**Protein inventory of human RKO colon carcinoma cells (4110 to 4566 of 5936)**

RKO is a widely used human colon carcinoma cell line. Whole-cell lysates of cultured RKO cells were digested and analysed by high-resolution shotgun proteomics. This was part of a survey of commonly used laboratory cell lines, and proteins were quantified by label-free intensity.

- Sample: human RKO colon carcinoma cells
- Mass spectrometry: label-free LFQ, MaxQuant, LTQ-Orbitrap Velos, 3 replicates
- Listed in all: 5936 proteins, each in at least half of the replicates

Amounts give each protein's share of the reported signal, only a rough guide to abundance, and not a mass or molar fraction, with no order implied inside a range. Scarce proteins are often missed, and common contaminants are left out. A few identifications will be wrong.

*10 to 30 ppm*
- AP2-associated protein kinase 1 (AAK1)
- Phosphatidylserine lipase ABHD16A (ABHD16A)
- Acyl-CoA-binding domain-containing protein 7 (ACBD7)
- Acyl-coenzyme A thioesterase 8 (ACOT8)
- Lysophosphatidic acid phosphatase type 6 (ACP6)
- Medium-chain acyl-CoA ligase ACSF2, mitochondrial (ACSF2)
- Malonate--CoA ligase ACSF3, mitochondrial (ACSF3)
- Acetyl-coenzyme A synthetase 2-like, mitochondrial (ACSS1)
- Actin-related protein 8 (ACTR8)
- Double-stranded RNA-specific editase 1 (ADARB1)
- Adenylate cyclase type 7 (ADCY7)
- AF4/FMR2 family member 4 (AFF4)
- Aftiphilin (AFTPH)
- Arf-GAP with GTPase, ANK repeat and PH domain-containing protein 3 (AGAP3)
- 1-acyl-sn-glycerol-3-phosphate acyltransferase alpha (AGPAT1)
- 1-acyl-sn-glycerol-3-phosphate acyltransferase gamma (AGPAT3)
- A-kinase anchor protein 17A (AKAP17A)
- RAC-alpha serine/threonine-protein kinase (AKT1)
- RAC-beta serine/threonine-protein kinase (AKT2)
- Dol-P-Man:Man(5)GlcNAc(2)-PP-Dol alpha-1,3-mannosyltransferase (ALG3)
- Dolichyl pyrophosphate Man9GlcNAc2 alpha-1,3-glucosyltransferase (ALG6)
- Alpha-1,2-mannosyltransferase ALG9 (ALG9)
- DNA oxidative demethylase ALKBH2 (ALKBH2)
- Serine/threonine-protein phosphatase 6 regulatory ankyrin repeat subunit C (ANKRD52)
- AP-3 complex subunit sigma-1 (AP3S1)
- Amyloid beta precursor protein binding family B member 1 (APBB1)
- Amyloid beta precursor like protein 2 (APLP2)
- DNA dC->dU-editing enzyme APOBEC-3B (APOBEC3B)
- Apolipoprotein E (APOE)
- Amyloid-beta precursor protein (APP)
- ADP-ribosylation factor GTPase-activating protein 2 (ARFGAP2)
- Arginase-2, mitochondrial (ARG2)
- Rho guanine nucleotide exchange factor 10 (ARHGEF10)
- Rho guanine nucleotide exchange factor 12 (ARHGEF12)
- Rho guanine nucleotide exchange factor 18 (ARHGEF18)
- AT-rich interactive domain-containing protein 4A (ARID4A)
- ADP-ribosylation factor-like protein 6 (ARL6)
- ADP-ribosylation factor-like protein 6-interacting protein 1 (ARL6IP1)
- ADP-ribosylation factor-like protein 8B (ARL8B)
- Splicing regulator ARVCF (ARVCF)
- Tether containing UBX domain for GLUT4 (ASPSCR1)
- ATPase family AAA domain-containing protein 5 (ATAD5)
- Activating transcription factor 7-interacting protein 1 (ATF7IP)
- Autophagy-related protein 2 homolog B (ATG2B)
- Phospholipid-transporting ATPase IH (ATP11A)
- Methylglutaconyl-CoA hydratase, mitochondrial (AUH)
- Protein CUSTOS (B4DRA4)
- BAR/IMD domain-containing adapter protein 2-like 1 (BAIAP2L1)
- BEN domain-containing protein 3 (BEND3)
- Polycomb complex protein BMI-1 (BMI1)
- Vesicle transport protein SEC20 (BNIP1)
- UPF0488 protein C8orf33 (C8orf33)
- UPF0598 protein C8orf82 (C8orf82)
- CDK2-associated and cullin domain-containing protein 1 (CACUL1)
- Cell adhesion molecule 4 (CADM4)
- Calcium-binding and coiled-coil domain-containing protein 2 (CALCOCO2)
- Calmodulin-regulated spectrin-associated protein 1 (CAMSAP1)
- Thyroid transcription factor 1-associated protein 26 (CCDC59)
- Coiled-coil domain-containing protein 86 (CCDC86)
- Coiled-coil domain-containing protein 9 (CCDC9)
- Cyclin-L1 (CCNL1)
- CD151 antigen (CD151)
- Cyclin-dependent kinase 17 (CDK17)
- Threonylcarbamoyladenosine tRNA methylthiotransferase (CDKAL1)
- Phosphatidate cytidylyltransferase 2 (CDS2)
- Centrosomal protein of 131 kDa (CEP131)
- Centrin-2 (CETN2)
- Charged multivesicular body protein 5 (CHMP5)
- Chromosome transmission fidelity protein 18 homolog (CHTF18)
- Cytosolic iron-sulfur assembly component 2A (CIAO2A)
- Protein CLEC16A (CLEC16A)
- CAP-Gly domain-containing linker protein 2 (CLIP2)
- Ceroid-lipofuscinosis neuronal protein 6 (CLN6)
- Metal transporter CNNM4 (CNNM4)
- Coilin (COIL)
- Ubiquinone biosynthesis O-methyltransferase, mitochondrial (COQ3)
- Cytochrome c oxidase assembly protein COX11, mitochondrial (COX11)
- Carboxypeptidase D (CPD)
- Protein disulfide isomerase CRELD1 (CRELD1)
- Protein disulfide isomerase CRELD2 (CRELD2)
- Adapter molecule crk (CRK)
- Rootletin (CROCC)
- Alpha-crystallin B chain (CRYAB)
- Casein kinase I isoform gamma-3 (CSNK1G3)
- Cleavage stimulation factor subunit 2 tau variant (CSTF2T)
- Catenin beta-1 (CTNNB1)
- Dynactin subunit 6 (DCTN6)
- L-xylulose reductase (DCXR)
- Dehydrogenase/reductase SDR family member 13 (DHRS13)
- ATP-dependent RNA helicase DHX33 (DHX33)
- Distal membrane-arm assembly complex protein 2 (DMAC2)
- Dystrophin (DMD)
- DnaJ homolog subfamily A member 4 (DNAJA4)
- DnaJ homolog subfamily B member 2 (DNAJB2)
- Mitochondrial import inner membrane translocase subunit TIM14 (DNAJC19)
- Dedicator of cytokinesis protein 5 (DOCK5)
- Protein C-mannosyl-transferase DPY19L1 (DPY19L1)
- E3 ubiquitin-protein ligase DTX3L (DTX3L)
- Segment polarity protein dishevelled homolog DVL-2 (DVL2)
- Dynein light chain 1, cytoplasmic (DYNLL1)
- Transcription factor E2F3 (E2F3)
- EEF1A lysine methyltransferase 2 (EEF1AKMT2)
- Peroxisomal bifunctional enzyme (EHHADH)
- Histone-lysine N-methyltransferase EHMT1 (EHMT1)
- Probable RNA-binding protein EIF1AD (EIF1AD)
- RNA polymerase II elongation factor ELL (ELL)
- ELMO domain-containing protein 2 (ELMOD2)
- Elongator complex protein 4 (ELP4)
- Elongator complex protein 5 (ELP5)
- Elongator complex protein 6 (ELP6)
- Echinoderm microtubule-associated protein-like 2 (EML2)
- Cytosolic endo-beta-N-acetylglucosaminidase (ENGASE)
- Histone acetyltransferase p300 (EP300)
- Band 4.1-like protein 5 (EPB41L5)
- EPM2A-interacting protein 1 (EPM2AIP1)
- Epsin-1 (EPN1)
- DNA excision repair protein ERCC-1 (ERCC1)
- DNA excision repair protein ERCC-5 (ERCC5)
- Exostosin-2 (EXT2)
- Histone-lysine N-methyltransferase EZH2 (EZH2)
- Glycosaminoglycan xylosylkinase (FAM20B)
- Protein FAM98C (FAM98C)
- Fatty acyl-CoA reductase 1 (FAR1)
- F-box only protein 21 (FBXO21)
- F-box/WD repeat-containing protein 11 (FBXW11)
- Ketosamine-3-kinase (FN3KRP)
- Protein FRA10AC1 (FRA10AC1)
- FERM domain-containing protein 8 (FRMD8)
- UAP56-interacting factor (FYTTD1)
- Guanidinoacetate N-methyltransferase (GAMT)
- Gigaxonin (GAN)
- GRIP and coiled-coil domain-containing protein 1 (GCC1)
- Gem-associated protein 8 (GEMIN8)
- Guanine nucleotide-binding protein-like 3-like protein (GNL3L)
- Golgin subfamily A member 5 (GOLGA5)
- Glycerol-3-phosphate acyltransferase 3 (GPAT3)
- G patch domain-containing protein 1 (GPATCH1)
- G patch domain-containing protein 11 (GPATCH11)
- Golgi pH regulator A (GPR89A/GPR89B)
- Beta-adrenergic receptor kinase 1 (GRK2)
- Transcription initiation factor IIB (GTF2B)
- Beta-glucuronidase (GUSB)
- Histone H1.3 (H1-3)
- HAUS augmin-like complex subunit 2 (HAUS2)
- HAUS augmin-like complex subunit 4 (HAUS4)
- HAUS augmin-like complex subunit 8 (HAUS8)
- cDNA FLJ44718 fis, clone BRACE3022051 (hCG_2043597)
- Histone deacetylase 7 (HDAC7)
- Haloacid dehalogenase-like hydrolase domain-containing protein 2 (HDHD2)
- HEAT repeat-containing protein 3 (HEATR3)
- Probable E3 ubiquitin-protein ligase HERC1 (HERC1)
- Abasic site processing protein HMCES (HMCES)
- Non-histone chromosomal protein HMG-14 (HMGN1)
- HMG domain-containing protein 4 (HMGXB4)
- Hyaluronan mediated motility receptor (HMMR)
- Homer protein homolog 3 (HOMER3)
- BLOC-2 complex member HPS5 (HPS5)
- Putative heat shock protein HSP 90-alpha A4 (HSP90AA4P)
- Heat shock 70 kDa protein 13 (HSPA13)
- Iron-sulfur cluster assembly factor IBA57, mitochondrial (IBA57)
- Integrator complex subunit 10 (INTS10)
- Integrator complex subunit 15 (INTS15)
- Interleukin-1 receptor-associated kinase 4 (IRAK4)
- Interferon regulatory factor 2-binding protein 2 (IRF2BP2)
- Probable E3 ubiquitin-protein ligase IRF2BPL (IRF2BPL)
- Insulin receptor substrate 2 (IRS2)
- Iron-sulfur cluster assembly 1 homolog, mitochondrial (ISCA1)
- Integral membrane protein 2C (ITM2C)
- Inositol 1,4,5-trisphosphate-gated calcium channel ITPR2 (ITPR2)
- Inositol 1,4,5-trisphosphate receptor-interacting protein (ITPRIP)
- Protein IWS1 homolog (IWS1)
- Jupiter microtubule associated homolog 2 (JPT2)
- BTB/POZ domain-containing protein KCTD12 (KCTD12)
- ER lumen protein-retaining receptor 1 (KDELR1)
- Lysine-specific demethylase 2B (KDM2B)
- Kinase D-interacting substrate of 220 kDa (KIDINS220)
- Kinesin-like protein KIF20B (KIF20B)
- Chromosome-associated kinesin KIF4A (KIF4A)
- Kinesin light chain 3 (KLC3)
- Histone-lysine N-methyltransferase 2B (KMT2B)
- Protein KRI1 homolog (KRI1)
- Laminin subunit gamma-1 (LAMC1)
- Galectin-3 (LGALS3)
- Lysosomal acid lipase/cholesteryl ester hydrolase (LIPA)
- Lipase maturation factor 2 (LMF2)
- Volume-regulated anion channel subunit LRRC8D (LRRC8D)
- U6 snRNA-associated Sm-like protein LSm5 (LSM5)
- U6 snRNA-associated Sm-like protein LSm8 (LSM8)
- Putative RNA-binding protein Luc7-like 1 (LUC7L)
- Complex III assembly factor LYRM7 (LYRM7)
- Mannosyl-oligosaccharide 1,2-alpha-mannosidase IA (MAN1A1)
- Mitogen-activated protein kinase kinase kinase 4 (MAP3K4)
- Microtubule-associated protein RP/EB family member 2 (MAPRE2)
- E3 ubiquitin-protein ligase MARCHF6 (MARCHF6)
- MAP/microtubule affinity-regulating kinase 3 (MARK3)
- MBT domain-containing protein 1 (MBTD1)
- Germinal-center associated nuclear protein (MCM3AP)
- Mapk-regulated corepressor-interacting protein 1 (MCRIP1)
- Mitochondrial calcium uniporter regulator 1 (MCUR1)
- NADP-dependent malic enzyme, mitochondrial (ME3)
- Enoyl-[acyl-carrier-protein] reductase, mitochondrial (MECR)
- Mediator of RNA polymerase II transcription subunit 12 (MED12)
- Mediator of RNA polymerase II transcription subunit 16 (MED16)
- Maternal embryonic leucine zipper kinase (MELK)
- Methyltransferase-like 26 (METTL26)
- Microfibrillar-associated protein 1 (MFAP1)
- Molybdate-anion transporter (MFSD5)
- Alpha-1,6-mannosyl-glycoprotein 2-beta-N-acetylglucosaminyltransferase (MGAT2)
- E3 ubiquitin-protein ligase MGRN1 (MGRN1)
- Protein MIS12 homolog (MIS12)
- Protein ENL (MLLT1)
- Corrinoid adenosyltransferase MMAB (MMAB)
- Molybdenum cofactor sulfurase (MOCOS)
- Vacuolar fusion protein MON1 homolog B (MON1B)
- Protein MON2 homolog (MON2)
- Motile sperm domain-containing protein 2 (MOSPD2)
- Mitochondrial pyruvate carrier 2 (MPC2)
- Myelin protein zero-like protein 1 (MPZL1)
- Large ribosomal subunit protein uL14m (MRPL14)
- Large ribosomal subunit protein uL16m (MRPL16)
- Large ribosomal subunit protein bL32m (MRPL32)
- Large ribosomal subunit protein mL46 (MRPL46)
- Large ribosomal subunit protein mL48 (MRPL48)
- Large ribosomal subunit protein mL51 (MRPL51)
- Large ribosomal subunit protein mL63 (MRPL57)
- Small ribosomal subunit protein bS21m (MRPS21)
- Small ribosomal subunit protein bS6m (MRPS6)
- Protein misato homolog 1 (MSTO1)
- Transcription termination factor 3, mitochondrial (MTERF3)
- Metal-response element-binding transcription factor 2 (MTF2)
- Phosphatidylinositol-3-phosphate phosphatase MTMR1 (MTMR1)
- Phosphatidylinositol-3,5-bisphosphate 3-phosphatase MTMR14 (MTMR14)
- Methionine synthase reductase (MTRR)
- Mevalonate kinase (MVK)
- Unconventional myosin-Id (MYO1D)
- Unconventional myosin-Vc (MYO5C)
- N-alpha-acetyltransferase 35, NatC auxiliary subunit (NAA35)
- Glutamine-dependent NAD(+) synthetase (NADSYN1)
- Neurobeachin-like protein 2 (NBEAL2)
- NCK-interacting protein with SH3 domain (NCKIPSD)
- NADH dehydrogenase [ubiquinone] 1 alpha subcomplex subunit 3 (NDUFA3)
- Complex I intermediate-associated protein 30, mitochondrial (NDUFAF1)
- Adaptin ear-binding coat-associated protein 2 (NECAP2)
- Serine/threonine-protein kinase Nek1 (NEK1)
- Merlin (NF2)
- NFATC2-interacting protein (NFATC2IP)
- Nuclear factor of activated T-cells, cytoplasmic 3 (NFATC3)
- Nucleoside diphosphate kinase homolog 7 (NME7)
- NmrA-like family domain-containing protein 1 (NMRAL1)
- Nitric oxide-associated protein 1 (NOA1)
- Probable aminopeptidase NPEPL1 (NPEPL1)
- Nuclear receptor subfamily 2 group F member 6 (NR2F6)
- Endonuclease III-like protein 1 (NTHL1)
- NudC domain-containing protein 2 (NUDCD2)
- Tudor-interacting repair regulator protein (NUDT16L1)
- Inositol polyphosphate 5-phosphatase OCRL (OCRL)
- Origin recognition complex subunit 2 (ORC2)
- Oxysterol-binding protein-related protein 1 (OSBPL1A)
- OTU domain-containing protein 7B (OTUD7B)
- Inactive ubiquitin thioesterase OTULINL (OTULINL)
- Esterase OVCA2 (OVCA2)
- Prolyl 3-hydroxylase 1 (P3H1)
- Poly(A) polymerase gamma (PAPOLG)
- Partitioning defective 6 homolog beta (PARD6B)
- Poly(ADP-ribose) glycohydrolase (PARG)
- Propionyl-CoA carboxylase beta chain, mitochondrial (PCCB)
- Peptide deformylase, mitochondrial (PDF)
- 3-phosphoinositide-dependent protein kinase 1 (PDPK1/PDPK2P)
- Peroxisomal ATPase PEX1 (PEX1)
- Peroxisomal membrane protein PEX14 (PEX14)
- Prefoldin subunit 1 (PFDN1)
- PHD finger protein 1 (PHF1)
- Lysine-specific demethylase PHF2 (PHF2)
- Histone lysine demethylase PHF8 (PHF8)
- Phosphatidylinositol 4-kinase alpha (PI4KA)
- GPI-anchor transamidase component PIGT (PIGT)
- GPI-anchor transamidase component PIGU (PIGU)
- Phosphatidylinositol 4,5-bisphosphate 3-kinase catalytic subunit beta isoform (PIK3CB)
- Peptidyl-prolyl cis-trans isomerase NIMA-interacting 4 (PIN4)
- PIN2/TERF1-interacting telomerase inhibitor 1 (PINX1)
- Type 1 phosphatidylinositol 4,5-bisphosphate 4-phosphatase (PIP4P1)
- Phosphatidylserine decarboxylase proenzyme, mitochondrial (PISD)
- Cytoplasmic phosphatidylinositol transfer protein 1 (PITPNC1)
- Cytosolic phospholipase A2 (PLA2G4A)
- Phospholipase B-like 1 (PLBD1)
- 5'-3' exonuclease PLD3 (PLD3)
- Pleckstrin homology domain-containing family A member 2 (PLEKHA2)
- Bifunctional polynucleotide phosphatase/kinase (PNKP)
- Protein O-glucosyltransferase 1 (POGLUT1)
- DNA polymerase epsilon subunit 2 (POLE2)
- DNA-directed RNA polymerase I subunit RPA34 (POLR1G)
- DNA-directed RNA polymerase II subunit RPB4 (POLR2D)
- DNA-directed RNA polymerases I, II, and III subunit RPABC1 (POLR2E)
- Protein O-mannose kinase (POMK)
- Ribonuclease P protein subunit p20 (POP7)
- POU domain, class 2, transcription factor 1 (POU2F1)
- Inositol hexakisphosphate and diphosphoinositol-pentakisphosphate kinase 1 (PPIP5K1)
- Neurabin-2 (PPP1R9B)
- Serine/threonine-protein phosphatase 2A 56 kDa regulatory subunit gamma isoform (PPP2R5C)
- Serine/threonine-protein kinase D2 (PRKD2)
- Protein arginine N-methyltransferase 3 (PRMT3)
- Phosphoribosyltransferase domain-containing protein 1 (PRTFDC1)
- Phosphatidylglycerophosphatase and protein-tyrosine phosphatase 1 (PTPMT1)
- Tyrosine-protein phosphatase non-receptor type 13 (PTPN13)
- Tyrosine-protein phosphatase non-receptor type 3 (PTPN3)
- Putative peptidyl-tRNA hydrolase PTRHD1 (PTRHD1)
- Partner of Y14 and mago (PYM1)
- Queuine tRNA-ribosyltransferase catalytic subunit 1 (QTRT1)
- Ras-related protein Rab-24 (RAB24)
- Retinoic acid-induced protein 1 (RAI1)
- RalA-binding protein 1 (RALBP1)
- RNA guanine-N7 methyltransferase activating subunit (RAMAC)
- Ran-binding protein 9 (RANBP9)
- Ran guanine nucleotide release factor (RANGRF)
- Rap guanine nucleotide exchange factor 6 (RAPGEF6)
- RNA-binding protein 5 (RBM5)
- RNA-binding protein 6 (RBM6)
- E3 ubiquitin-protein ligase RBX1 (RBX1)
- Retinol dehydrogenase 13 (RDH13)
- Retinol dehydrogenase 14 (RDH14)
- Receptor expression-enhancing protein 3 (REEP3)
- Man(5)GlcNAc(2)-PP-dolichol translocation protein RFT1 (RFT1)
- Ral guanine nucleotide dissociation stimulator-like 2 (RGL2)
- Rho-related GTP-binding protein RhoF (RHOF)
- Chaperone Ric-8B (RIC8B)
- Rho family-interacting cell polarization regulator 1 (RIPOR1)
- 2-5A-dependent ribonuclease (RNASEL)
- E3 ubiquitin-protein ligase RNF123 (RNF123)
- E3 ubiquitin-protein ligase RNF31 (RNF31)
- Trinucleotide repeat containing 6B (RP5-1042K10.7-008)
- Retinitis pigmentosa 9 protein (RP9)
- Large ribosomal subunit protein eL39 (RPL39/RPL39P5)
- Ribonuclease P protein subunit p14 (RPP14)
- Ribosomal protein S6 kinase alpha-4 (RPS6KA4)
- Ras-responsive element-binding protein 1 (RREB1)
- Probable ribosome biogenesis protein RLP24 (RSL24D1)
- Replication termination factor 2 (RTF2)
- Sacsin (SACS)
- Small COPII coat GTPase SAR1B (SAR1B)
- Serine--tRNA ligase, mitochondrial (SARS2)
- Protein SCAI (SCAI)
- Secretory carrier-associated membrane protein 4 (SCAMP4)
- Scavenger receptor class B member 1 (SCARB1)
- Stearoyl-CoA desaturase (SCD)
- Retinoid-inducible serine carboxypeptidase (SCPEP1)
- Splicing regulator SDE2 (SDE2)
- Translocation protein SEC62 (SEC62)
- Neuronal-specific septin-3 (SEPTIN3)
- Septin-5 (SEPTIN5)
- Serine incorporator 1 (SERINC1)
- Sestrin-2 (SESN2)
- Histone-lysine N-methyltransferase SETMAR (SETMAR)
- Probable helicase senataxin (SETX)
- Splicing factor 3B subunit 6 (SF3B6)
- NAD-dependent protein deacetylase sirtuin-1 (SIRT1)
- Neutral amino acid transporter A (SLC1A4)
- Mitochondrial dicarboxylate carrier (SLC25A10)
- Mitochondrial ornithine transporter 1 (SLC25A15)
- Equilibrative nucleoside transporter 1 (SLC29A1)
- Cystine/glutamate transporter (SLC7A11)
- Sarcolemmal membrane-associated protein (SLMAP)
- Mothers against decapentaplegic homolog 1 (SMAD1)
- SWI/SNF-related matrix-associated actin-dependent regulator of chromatin subfamily D member 1 (SMARCD1)
- Telomerase-binding protein EST1A (SMG6)
- Nonsense-mediated mRNA decay factor SMG7 (SMG7)
- N-lysine methyltransferase SMYD2 (SMYD2)
- Synaptosomal-associated protein 29 (SNAP29)
- Synaptosomal-associated protein 47 (SNAP47)
- Ankyrin repeat domain-containing protein SOWAHC (SOWAHC)
- Sperm-associated antigen 5 (SPAG5)
- Sperm-associated antigen 7 (SPAG7)
- Spermatogenesis-associated protein 20 (SPATA20)
- Kinetochore protein Spc24 (SPC24)
- Protein spire homolog 1 (SPIRE1)
- S1 RNA-binding domain-containing protein 1 (SRBD1)
- Proto-oncogene tyrosine-protein kinase Src (SRC)
- Protein phosphatase Slingshot homolog 3 (SSH3)
- RNA polymerase II subunit A C-terminal domain phosphatase SSU72 (SSU72)
- AMSH-like protease (STAMBPL1)
- Serine/threonine-protein kinase 3 (STK3)
- Syntaxin-10 (STX10)
- Syntaxin-3 (STX3)
- Syntaxin-5 (STX5)
- Histone-lysine N-methyltransferase SUV39H2 (SUV39H2)
- Synaptogyrin-2 (SYNGR2)
- Transforming acidic coiled-coil-containing protein 3 (TACC3)
- TATA-binding protein-associated factor 2N (TAF15)
- Transcription initiation factor TFIID subunit 5 (TAF5)
- TAF5-like RNA polymerase II p300/CBP-associated factor-associated factor 65 kDa subunit 5L (TAF5L)
- Antigen peptide transporter 2 (TAP2)
- Tax1-binding protein 1 (TAX1BP1)
- TBC1 domain family member 9B (TBC1D9B)
- Dimethyladenosine transferase 1, mitochondrial (TFB1M)
- Transforming growth factor-beta receptor-associated protein 1 (TGFBRAP1)
- tRNA (32-2'-O)-methyltransferase regulator THADA (THADA)
- THO complex subunit 7 (THOC7)
- Protein timeless homolog (TIMELESS)
- Mitochondrial import inner membrane translocase subunit Tim10 B (TIMM10B)
- Mitochondrial import inner membrane translocase subunit Tim29 (TIMM29)
- Tight junction-associated protein 1 (TJAP1)
- Serine/threonine-protein kinase tousled-like 1 (TLK1)
- Transmembrane protein 120A (TMEM120A)
- Complex I assembly factor TMEM126B, mitochondrial (TMEM126B)
- Transmembrane protein 131 (TMEM131)
- Transmembrane protein 161A (TMEM161A)
- Transmembrane protein 230 (TMEM230)
- Cell cycle control protein 50A (TMEM30A)
- DGAT1/2-independent enzyme synthesizing storage lipids (TMEM68)
- Tumor necrosis factor receptor superfamily member 10B (TNFRSF10B)
- TOM1-like protein 2 (TOM1L2)
- Translationally-controlled tumor protein (TPT1)
- Trafficking protein particle complex subunit 11 (TRAPPC11)
- Trafficking protein particle complex subunit 12 (TRAPPC12)
- Trafficking protein particle complex subunit 8 (TRAPPC8)
- Trafficking protein particle complex subunit 9 (TRAPPC9)
- TP53-regulated inhibitor of apoptosis 1 (TRIAP1)
- Zinc finger protein RFP (TRIM27)
- E3 ubiquitin-protein ligase TRIM38 (TRIM38)
- Thyroid receptor-interacting protein 11 (TRIP11)
- tRNA (uracil-5-)-methyltransferase homolog A (TRMT2A)
- Pseudouridylate synthase TRUB2, mitochondrial (TRUB2)
- Tuberin (TSC2)
- Testis-specific Y-encoded-like protein 1 (TSPYL1)
- Tetratricopeptide repeat protein 39C (TTC39C)
- Transcription termination factor 1 (TTF1)
- TELO2-interacting protein 2 (TTI2)
- Tubulin beta-6 chain (TUBB6)
- Gamma-tubulin complex component 6 (TUBGCP6)
- Speckle targeted PIP5K1A-regulated poly(A) polymerase (TUT1)
- Thioredoxin domain-containing protein 15 (TXNDC15)
- Ubiquitin-associated protein 1 (UBAP1)
- Ubinuclein-2 (UBN2)
- Upstream-binding protein 1 (UBP1)
- UBX domain-containing protein 4 (UBXN4)
- BRCA1-A complex subunit RAP80 (UIMC1)
- Ubiquitin carboxyl-terminal hydrolase 11 (USP11)
- Ubiquitin carboxyl-terminal hydrolase 13 (USP13)
- Ubiquitin carboxyl-terminal hydrolase 32 (USP32)
- UV radiation resistance-associated gene protein (UVRAG)
- Vang-like protein 1 (VANGL1)
- Vacuolar protein sorting-associated protein 51 homolog (VPS51)
- Vacuolar protein sorting-associated protein 52 homolog (VPS52)
- Vacuolar protein sorting-associated protein 8 homolog (VPS8)
- WD repeat-containing protein 35 (WDR35)
- WD repeat-containing protein 7 (WDR7)
- WD repeat-containing protein 89 (WDR89)
- Serine/threonine-protein kinase WNK2 (WNK2)
- YTH domain-containing protein 1 (YTHDC1)
- Zinc finger CCHC domain-containing protein 17 (ZCCHC17)
- Palmitoyltransferase ZDHHC13 (ZDHHC13)
- Zinc fingers and homeoboxes protein 3 (ZHX3)
- Zinc finger matrin-type protein 2 (ZMAT2)
- Zinc finger MYM-type protein 1 (ZMYM1)
- Zinc finger MYM-type protein 3 (ZMYM3)
- Zinc finger protein 281 (ZNF281)
- Zinc finger protein 592 (ZNF592)
- Zinc-regulated GTPase metalloprotein activator 1A (ZNG1A/ZNG1B/ZNG1C/…)